Title: Mago homolog, exon junction complex subunit (MAGOH) in Equus caballus

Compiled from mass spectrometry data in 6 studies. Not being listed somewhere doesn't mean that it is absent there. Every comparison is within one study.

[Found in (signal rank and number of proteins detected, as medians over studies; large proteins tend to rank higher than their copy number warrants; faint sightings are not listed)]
- endometrium [rank 950 of 2000 (1 study)]
- myofibroblasts [rank 1200 of 3200 (1 study)]
- articular cartilage [rank 1300 of 3000 (1 study)]
- superficial digital flexor tendon [rank 1700 of 4600 (1 study)]
- common digital extensor tendon [rank 1600 of 3800 (1 study)]
- deep digital flexor tendon [rank 1800 of 3900 (1 study)]
- left atrium [rank 2200 of 3800 (2 studies, 1600 to 2900)]
- right atrium [rank 2300 of 3900 (2 studies, 1500 to 3100)]
- left ventricle [rank 2400 of 3600 (2 studies, 1600 to 3100)]
- right ventricle [rank 2900 of 4600 (1 study)]